Title: Synemin (SYNM) in Bos taurus [E1BIS6]

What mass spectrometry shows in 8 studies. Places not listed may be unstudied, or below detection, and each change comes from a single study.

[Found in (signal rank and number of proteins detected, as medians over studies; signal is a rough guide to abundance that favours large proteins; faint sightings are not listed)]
arcuate nucleus | no. 130 of 4300 (1 study)
skeletal muscle | no. 76 of 580 (2 studies, 59 to 93)
longissimus thoracis muscle | no. 160 of 600 (1 study)
testis | no. 870 of 4400 (1 study)

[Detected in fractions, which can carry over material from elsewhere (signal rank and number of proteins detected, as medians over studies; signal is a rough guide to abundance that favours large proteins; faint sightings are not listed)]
oviduct, decellularized extracellular matrix | no. 42 of 2500 (1 study)
ovarian medulla, decellularized extracellular matrix | no. 100 of 2200 (1 study)
ovarian cortex, decellularized extracellular matrix | no. 190 of 1900 (1 study)
endometrium, decellularized extracellular matrix | no. 300 of 1900 (1 study)
heart, mitochondria | no. 690 of 3500 (1 study)

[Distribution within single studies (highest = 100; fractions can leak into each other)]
oviduct decellularized extracellular matrix 100, ovarian medulla decellularized extracellular matrix 33, ovarian cortex decellularized extracellular matrix 13, endometrium decellularized extracellular matrix 7

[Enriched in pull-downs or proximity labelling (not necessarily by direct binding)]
immunoprecipitates from bovine testis | anti-alpha4s pull-down vs OX8 control antibody pull-down | 16x (n=4)

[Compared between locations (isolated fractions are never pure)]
Bos taurus decellularized extracellular matrix | endometrium vs oviduct | 14x lower (n=10)
Bos taurus decellularized extracellular matrix | ovarian cortex vs ovarian medulla | 2.5x lower (n=10)